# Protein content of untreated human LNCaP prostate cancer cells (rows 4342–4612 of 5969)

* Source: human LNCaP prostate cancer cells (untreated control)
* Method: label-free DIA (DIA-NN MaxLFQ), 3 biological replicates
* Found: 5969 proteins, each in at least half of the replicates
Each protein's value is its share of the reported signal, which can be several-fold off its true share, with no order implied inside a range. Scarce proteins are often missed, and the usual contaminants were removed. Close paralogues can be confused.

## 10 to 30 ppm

| Gene | Accession | Description |
| --- | --- | --- |
| ACP6 | Q9NPH0 | Lysophosphatidic acid phosphatase type 6 |
| ACTR8 | Q9H981 | Actin-related protein 8 |
| ACYP2 | P14621 | Acylphosphatase-2 |
| AGFG1 | P52594 | Arf-GAP domain and FG repeat-containing protein 1 |
| AGR2 | O95994 | Anterior gradient protein 2 homolog |
| AHCYL2 | Q96HN2 | Adenosylhomocysteinase 3 |
| AIRIM | Q9NX04 | AFG2-interacting ribosome maturation factor |
| AKAP17A | Q02040 | A-kinase anchor protein 17A |
| AKAP9 | Q99996 | A-kinase anchor protein 9 |
| ALG12 | Q9BV10 | Dol-P-Man:Man(7)GlcNAc(2)-PP-Dol alpha-1,6-mannosyltransferase |
| AMDHD2 | Q9Y303 | N-acetylglucosamine-6-phosphate deacetylase |
| ANKLE2 | Q86XL3 | Ankyrin repeat and LEM domain-containing protein 2 |
| ARHGAP18 | Q8N392 | Rho GTPase-activating protein 18 |
| ARHGAP8 | P85298 | Rho GTPase-activating protein 8 |
| ARHGEF12 | Q9NZN5 | Rho guanine nucleotide exchange factor 12 |
| ARK2N | Q96B23 | Protein ARK2N |
| ASCC1 | Q8N9N2 | Activating signal cointegrator 1 complex subunit 1 |
| ASF1B | Q9NVP2 | Histone chaperone ASF1B |
| ATG2B | Q96BY7 | Autophagy-related protein 2 homolog B |
| ATP11A | P98196 | Phospholipid-transporting ATPase IH |
| ATP9A | O75110 | Probable phospholipid-transporting ATPase IIA |
| ATRN | O75882 | Attractin |
| AZGP1 | P25311 | Zinc-alpha-2-glycoprotein |
| BCL2L1 | Q07817 | Bcl-2-like protein 1 |
| BCL9L | Q86UU0 | B-cell CLL/lymphoma 9-like protein |
| BNIP2 | Q12982 | BCL2/adenovirus E1B 19 kDa protein-interacting protein 2 |
| BORCS5 | Q969J3 | BLOC-1-related complex subunit 5 |
| BRD2 | P25440 | Bromodomain-containing protein 2 |
| C1orf122 | Q6ZSJ8 | Uncharacterized protein C1orf122 |
| C4A | P0C0L4 | Complement C4-A |
| C7orf25 | Q9BPX7 | UPF0415 protein C7orf25 |
| C9orf78 | Q9NZ63 | Splicing factor C9orf78 |
| CA12 | O43570 | Carbonic anhydrase 12 |
| CALCOCO2 | Q13137 | Calcium-binding and coiled-coil domain-containing protein 2 |
| CAMSAP1 | Q5T5Y3 | Calmodulin-regulated spectrin-associated protein 1 |
| CASP7 | P55210 | Caspase-7 |
| CASP8 | Q14790 | Caspase-8 |
| CCDC43 | Q96MW1 | Coiled-coil domain-containing protein 43 |
| CCM2 | Q9BSQ5 | Cerebral cavernous malformations 2 protein |
| CCNT1 | O60563 | Cyclin-T1 |
| CD320 | Q9NPF0 | CD320 antigen |
| CD59 | P13987 | CD59 glycoprotein |
| CDC16 | Q13042 | Cell division cycle protein 16 homolog |
| CDCA2 | Q69YH5 | Cell division cycle-associated protein 2 |
| CDCA8 | Q53HL2 | Borealin |
| CEP170 | Q5SW79 | Centrosomal protein of 170 kDa |
| CEP76 | Q8TAP6 | Centrosomal protein of 76 kDa |
| CHEK1 | O14757 | Serine/threonine-protein kinase Chk1 |
| CHPF | Q8IZ52 | Chondroitin sulfate synthase 2 |
| CHST14 | Q8NCH0 | Carbohydrate sulfotransferase 14 |
| CIAO3 | Q9H6Q4 | Cytosolic iron-sulfur assembly component 3 |
| CKS1B | P61024 | Cyclin-dependent kinases regulatory subunit 1 |
| CNPY3 | Q9BT09 | Protein canopy homolog 3 |
| COQ9 | O75208 | Ubiquinone biosynthesis protein COQ9, mitochondrial |
| CPAP | Q9HC77 | Centrosomal P4.1-associated protein |
| CPTP | Q5TA50 | Ceramide-1-phosphate transfer protein |
| CRELD2 | Q6UXH1 | Protein disulfide isomerase CRELD2 |
| CSNK1G3 | Q9Y6M4 | Casein kinase I isoform gamma-3 |
| CTCF | P49711 | Transcriptional repressor CTCF |
| CTSA | P10619 | Lysosomal protective protein |
| CWC15 | Q9P013 | Spliceosome-associated protein CWC15 homolog |
| CXorf38 | Q8TB03 | Uncharacterized protein CXorf38 |
| CYFIP2 | Q96F07 | Cytoplasmic FMR1-interacting protein 2 |
| DAAM1 | Q9Y4D1 | Disheveled-associated activator of morphogenesis 1 |
| DAGLB | Q8NCG7 | Diacylglycerol lipase-beta |
| DENND11 | A4D1U4 | DENN domain-containing protein 11 |
| DMXL2 | Q8TDJ6 | DmX-like protein 2 |
| DNAH7 | Q8WXX0 | Dynein axonemal heavy chain 7 |
| DOLK | Q9UPQ8 | Dolichol kinase |
| DUS2 | Q9NX74 | tRNA-dihydrouridine(20) synthase [NAD(P)+]-like |
| DUSP12 | Q9UNI6 | Dual specificity protein phosphatase 12 |
| ELMO2 | Q96JJ3 | Engulfment and cell motility protein 2 |
| ELP5 | Q8TE02 | Elongator complex protein 5 |
| EMSY | Q7Z589 | BRCA2-interacting transcriptional repressor EMSY |
| ENO3 | P13929 | Beta-enolase |
| EPB41 | P11171 | Protein 4.1 |
| EPHB3/EPHB4 | P54753 | Ephrin type-B receptor 3 |
| EPN2 | O95208 | Epsin-2 |
| ERCC3 | P19447 | General transcription and DNA repair factor IIH helicase/translocase subunit XPB |
| ERCC6 | Q03468 | DNA excision repair protein ERCC-6 |
| ESS2 | Q96DF8 | Splicing factor ESS-2 homolog |
| EXPH5 | Q8NEV8 | Exophilin-5 |
| F8A1 | P23610 | 40-kDa huntingtin-associated protein |
| FBLN1 | P23142 | Fibulin-1 |
| FBXL18 | Q96ME1 | F-box/LRR-repeat protein 18 |
| FBXO21 | O94952 | F-box only protein 21 |
| FBXO9 | Q9UK97 | F-box only protein 9 |
| GALT | P07902 | Galactose-1-phosphate uridylyltransferase |
| GAN | Q9H2C0 | Gigaxonin |
| GAS2L1 | Q99501 | GAS2-like protein 1 |
| GCC1 | Q96CN9 | GRIP and coiled-coil domain-containing protein 1 |
| GFER | P55789 | FAD-linked sulfhydryl oxidase ALR |
| GGPS1 | O95749 | Geranylgeranyl pyrophosphate synthase |
| GHDC | Q8N2G8 | GH3 domain-containing protein |
| GIT2 | Q14161 | ARF GTPase-activating protein GIT2 |
| GLB1L2 | Q8IW92 | Beta-galactosidase-1-like protein 2 |
| GLUL | P15104 | Glutamine synthetase |
| GOLPH3L | Q9H4A5 | Golgi phosphoprotein 3-like |
| GPAM | Q9HCL2 | Glycerol-3-phosphate acyltransferase 1, mitochondrial |
| GTF2A2 | P52657 | Transcription initiation factor IIA subunit 2 |
| HEATR6 | Q6AI08 | HEAT repeat-containing protein 6 |
| HERC1 | Q15751 | Probable E3 ubiquitin-protein ligase HERC1 |
| HIF1AN | Q9NWT6 | Hypoxia-inducible factor 1-alpha inhibitor |
| HOMER1 | Q86YM7 | Homer protein homolog 1 |
| HOMER2 | Q9NSB8 | Homer protein homolog 2 |
| HPS5 | Q9UPZ3 | BLOC-2 complex member HPS5 |
| HPS6 | Q86YV9 | BLOC-2 complex member HPS6 |
| HS2ST1 | Q7LGA3 | Heparan sulfate 2-O-sulfotransferase 1 |
| ICA1 | Q05084 | Islet cell autoantigen 1 |
| IKBKB | O14920 | Inhibitor of nuclear factor kappa-B kinase subunit beta |
| INCENP | Q9NQS7 | Inner centromere protein |
| INTS14 | Q96SY0 | Integrator complex subunit 14 |
| IRF2BP2 | Q7Z5L9 | Interferon regulatory factor 2-binding protein 2 |
| ITCH | Q96J02 | E3 ubiquitin-protein ligase Itchy homolog |
| ITGB5 | P18084 | Integrin beta-5 |
| KCNAB2 | Q13303 | Voltage-gated potassium channel subunit beta-2 |
| KDM5C | P41229 | Lysine-specific demethylase 5C |
| KIFAP3 | Q92845 | Kinesin-associated protein 3 |
| KTI12 | Q96EK9 | Protein KTI12 homolog |
| LACTB | P83111 | Serine beta-lactamase-like protein LACTB, mitochondrial |
| LPIN2 | Q92539 | Phosphatidate phosphatase LPIN2 |
| LRRC8A | Q8IWT6 | Volume-regulated anion channel subunit LRRC8A |
| MAEA | Q7L5Y9 | E3 ubiquitin-protein transferase MAEA |
| MAPK8 | P45983 | Mitogen-activated protein kinase 8 |
| MEAK7 | Q6P9B6 | MTOR-associated protein MEAK7 |
| MED18 | Q9BUE0 | Mediator of RNA polymerase II transcription subunit 18 |
| MED20 | Q9H944 | Mediator of RNA polymerase II transcription subunit 20 |
| MINK1 | Q8N4C8 | Misshapen-like kinase 1 |
| MMACHC | Q9Y4U1 | Cyanocobalamin reductase / alkylcobalamin dealkylase |
| MPZL1 | O95297 | Myelin protein zero-like protein 1 |
| MRM1 | Q6IN84 | rRNA methyltransferase 1, mitochondrial |
| MROH1 | Q8NDA8 | Maestro heat-like repeat-containing protein family member 1 |
| MRPS14 | O60783 | Small ribosomal subunit protein uS14m |
| MSMO1 | Q15800 | Methylsterol monooxygenase 1 |
| MTFR1 | Q15390 | Mitochondrial fission regulator 1 |
| MTHFR | P42898 | Methylenetetrahydrofolate reductase (NADPH) |
| NCOA2 | Q15596 | Nuclear receptor coactivator 2 |
| NECAP2 | Q9NVZ3 | Adaptin ear-binding coat-associated protein 2 |
| NEPRO | Q6NW34 | Nucleolus and neural progenitor protein |
| NEU1 | Q99519 | Sialidase-1 |
| NFIB | O00712 | Nuclear factor 1 B-type |
| NFKBIA | P25963 | NF-kappa-B inhibitor alpha |
| NIPBL | Q6KC79 | Nipped-B-like protein |
| NISCH | Q9Y2I1 | Nischarin |
| NOL3 | O60936 | Nucleolar protein 3 |
| NR2F6 | P10588 | Nuclear receptor subfamily 2 group F member 6 |
| OAT | P04181 | Ornithine aminotransferase, mitochondrial |
| OMA1 | Q96E52 | Metalloendopeptidase OMA1, mitochondrial |
| OSBPL2 | Q9H1P3 | Oxysterol-binding protein-related protein 2 |
| PARP12 | Q9H0J9 | Protein mono-ADP-ribosyltransferase PARP12 |
| PAXBP1 | Q9Y5B6 | PAX3- and PAX7-binding protein 1 |
| PCIF1 | Q9H4Z3 | mRNA (2'-O-methyladenosine-N(6)-)-methyltransferase |
| PEG3 | Q9GZU2 | Paternally-expressed gene 3 protein |
| PEX11G | Q96HA9 | Peroxisomal membrane protein 11C |
| PHKA2 | P46019 | Phosphorylase b kinase regulatory subunit alpha, liver isoform |
| PHYH | O14832 | Phytanoyl-CoA dioxygenase, peroxisomal |
| PIK3R1 | P27986 | Phosphatidylinositol 3-kinase regulatory subunit alpha |
| PIN4 | Q9Y237 | Peptidyl-prolyl cis-trans isomerase NIMA-interacting 4 |
| PIP4K2B | P78356 | Phosphatidylinositol 5-phosphate 4-kinase type-2 beta |
| PIP4P1 | Q86T03 | Type 1 phosphatidylinositol 4,5-bisphosphate 4-phosphatase |
| PNPLA8 | Q9NP80 | Calcium-independent phospholipase A2-gamma |
| PODXL2 | Q9NZ53 | Podocalyxin-like protein 2 |
| POGLUT1 | Q8NBL1 | Protein O-glucosyltransferase 1 |
| PPIL3 | Q9H2H8 | Peptidyl-prolyl cis-trans isomerase-like 3 |
| PPIP5K2 | O43314 | Inositol hexakisphosphate and diphosphoinositol-pentakisphosphate kinase 2 |
| PPP1R3D | O95685 | Protein phosphatase 1 regulatory subunit 3D |
| PREPL | Q4J6C6 | Prolyl endopeptidase-like |
| PRKAB2 | O43741 | 5'-AMP-activated protein kinase subunit beta-2 |
| PRPF18 | Q99633 | Pre-mRNA-splicing factor 18 |
| PSMG4 | Q5JS54 | Proteasome assembly chaperone 4 |
| PTCD2 | Q8WV60 | Pentatricopeptide repeat-containing protein 2, mitochondrial |
| PTP4A1 | Q93096 | Protein tyrosine phosphatase type IVA 1 |
| PTPN12 | Q05209 | Tyrosine-protein phosphatase non-receptor type 12 |
| PTS | Q03393 | 6-pyruvoyl tetrahydrobiopterin synthase |
| PWWP2B | Q6NUJ5 | PWWP domain-containing protein 2B |
| PYGL | P06737 | Glycogen phosphorylase, liver form |
| PYGO2 | Q9BRQ0 | Pygopus homolog 2 |
| QPCTL | Q9NXS2 | Glutaminyl-peptide cyclotransferase-like protein |
| R3HCC1 | Q9Y3T6 | R3H and coiled-coil domain-containing protein 1 |
| RAB24 | Q969Q5 | Ras-related protein Rab-24 |
| RAB2B | Q8WUD1 | Ras-related protein Rab-2B |
| RAB32 | Q13637 | Ras-related protein Rab-32 |
| RABGAP1L | Q5R372 | Rab GTPase-activating protein 1-like |
| RANBP10 | Q6VN20 | Ran-binding protein 10 |
| RAP2B | P61225 | Ras-related protein Rap-2b |
| RAPGEF6 | Q8TEU7 | Rap guanine nucleotide exchange factor 6 |
| RASSF3 | Q86WH2 | Ras association domain-containing protein 3 |
| RBBP6 | Q7Z6E9 | E3 ubiquitin-protein ligase RBBP6 |
| RCE1 | Q9Y256 | CAAX prenyl protease 2 |
| RING1 | Q06587 | E3 ubiquitin-protein ligase RING1 |
| RIOK1 | Q9BRS2 | Serine/threonine-protein kinase RIO1 |
| RMND1 | Q9NWS8 | Required for meiotic nuclear division protein 1 homolog |
| RMND5A | Q9H871 | E3 ubiquitin-protein transferase RMND5A |
| RNF114 | Q9Y508 | E3 ubiquitin-protein ligase RNF114 |
| RPUSD3 | Q6P087 | Mitochondrial mRNA pseudouridine synthase RPUSD3 |
| RRAS | P10301 | Ras-related protein R-Ras |
| RRAS2 | P62070 | Ras-related protein R-Ras2 |
| RTF2 | Q9BY42 | Replication termination factor 2 |
| SBF1 | O95248 | Myotubularin-related protein 5 |
| SCAP | Q12770 | Sterol regulatory element-binding protein cleavage-activating protein |
| SEMA4C | Q9C0C4 | Semaphorin-4C |
| SEPTIN10 | Q9P0V9 | Septin-10 |
| SEPTIN8 | Q92599 | Septin-8 |
| SH3GLB1 | Q9Y371 | Endophilin-B1 |
| SHROOM2 | Q13796 | Protein Shroom2 |
| SIN3B | O75182 | Paired amphipathic helix protein Sin3b |
| SLC30A4 | O14863 | Probable proton-coupled zinc antiporter SLC30A4 |
| SLC30A5 | Q8TAD4 | Proton-coupled zinc antiporter SLC30A5 |
| SLC30A6 | Q6NXT4 | Zinc transporter 6 |
| SLC39A10 | Q9ULF5 | Zinc transporter ZIP10 |
| SLC44A4 | Q53GD3 | Choline transporter-like protein 4 |
| SMAD4 | Q13485 | Mothers against decapentaplegic homolog 4 |
| SMARCAL1 | Q9NZC9 | SWI/SNF-related matrix-associated actin-dependent regulator of chromatin subfamily A-like protein 1 |
| SMC5 | Q8IY18 | Structural maintenance of chromosomes protein 5 |
| SMG1 | Q96Q15 | Serine/threonine-protein kinase SMG1 |
| SMG9 | Q9H0W8 | Nonsense-mediated mRNA decay factor SMG9 |
| SMTN | P53814 | Smoothelin |
| SNIP1 | Q8TAD8 | Smad nuclear-interacting protein 1 |
| SPAST | Q9UBP0 | Spastin |
| SPC25 | Q9HBM1 | Kinetochore protein Spc25 |
| SPEN | Q96T58 | Msx2-interacting protein |
| SPG7 | Q9UQ90 | Mitochondrial inner membrane m-AAA protease component paraplegin |
| SRGAP2 | O75044 | SLIT-ROBO Rho GTPase-activating protein 2 |
| STBD1 | O95210 | Starch-binding domain-containing protein 1 |
| STK3 | Q13188 | Serine/threonine-protein kinase 3 |
| STK38L | Q9Y2H1 | Serine/threonine-protein kinase 38-like |
| STX4 | Q12846 | Syntaxin-4 |
| SUGP1 | Q8IWZ8 | SURP and G-patch domain-containing protein 1 |
| SUOX | P51687 | Sulfite oxidase, mitochondrial |
| SUZ12 | Q15022 | Polycomb protein SUZ12 |
| SYNRG | Q9UMZ2 | Synergin gamma |
| TAX1BP1 | Q86VP1 | Tax1-binding protein 1 |
| TBC1D4 | O60343 | TBC1 domain family member 4 |
| TBCK | Q8TEA7 | TBC domain-containing protein kinase-like protein |
| TBP | P20226 | TATA-box-binding protein |
| TC2N | Q8N9U0 | Tandem C2 domains nuclear protein |
| TDRD3 | Q9H7E2 | Tudor domain-containing protein 3 |
| TIMM9 | Q9Y5J7 | Mitochondrial import inner membrane translocase subunit Tim9 |
| TLK2/TLK1 | Q86UE8 | Serine/threonine-protein kinase tousled-like 2 |
| TMEM164 | Q5U3C3 | Transmembrane protein 164 |
| TMEM177 | Q53S58 | Transmembrane protein 177 |
| TOP3A | Q13472 | DNA topoisomerase 3-alpha |
| TP53BP2 | Q13625 | Apoptosis-stimulating of p53 protein 2 |
| TRAPPC2L | Q9UL33 | Trafficking protein particle complex subunit 2-like protein |
| TRIM16 | O95361 | Tripartite motif-containing protein 16 |
| TRIM36 | Q9NQ86 | E3 ubiquitin-protein ligase TRIM36 |
| TRIM65 | Q6PJ69 | E3 ubiquitin-protein ligase TRIM65 |
| TSC2 | P49815 | Tuberin |
| TTC21B | Q7Z4L5 | Tetratricopeptide repeat protein 21B |
| TTF2 | Q9UNY4 | Transcription termination factor 2 |
| TUSC2 | O75896 | Tumor suppressor candidate 2 |
| TXNDC16 | Q9P2K2 | Thioredoxin domain-containing protein 16 |
| UAP1L1 | Q3KQV9 | UDP-N-acetylhexosamine pyrophosphorylase-like protein 1 |
| UBE2G1 | P62253 | Ubiquitin-conjugating enzyme E2 G1 |
| UHRF2 | Q96PU4 | E3 ubiquitin-protein ligase UHRF2 |
| USP34 | Q70CQ2 | Ubiquitin carboxyl-terminal hydrolase 34 |
| USP4 | Q13107 | Ubiquitin carboxyl-terminal hydrolase 4 |
| VPS41 | P49754 | Vacuolar protein sorting-associated protein 41 homolog |
| VPS8 | Q8N3P4 | Vacuolar protein sorting-associated protein 8 homolog |
| WDR4 | P57081 | tRNA (guanine-N(7)-)-methyltransferase non-catalytic subunit WDR4 |
| WDR41 | Q9HAD4 | WD repeat-containing protein 41 |
| WDR45 | Q9Y484 | WD repeat domain phosphoinositide-interacting protein 4 |
| WDR48 | Q8TAF3 | WD repeat-containing protein 48 |
| WDR54 | Q9H977 | WD repeat-containing protein 54 |
| XPA | P23025 | DNA repair protein complementing XP-A cells |
| ZBTB21 | Q9ULJ3 | Zinc finger and BTB domain-containing protein 21 |
| ZC3H7B | Q9UGR2 | Zinc finger CCCH domain-containing protein 7B |
| ZMIZ1 | Q9ULJ6 | Zinc finger MIZ domain-containing protein 1 |
| ZMYND8 | Q9ULU4 | MYND-type zinc finger-containing chromatin reader ZMYND8 |
| ZNF148 | Q9UQR1 | Zinc finger protein 148 |
| ZSWIM8 | A7E2V4 | Zinc finger SWIM domain-containing protein 8 |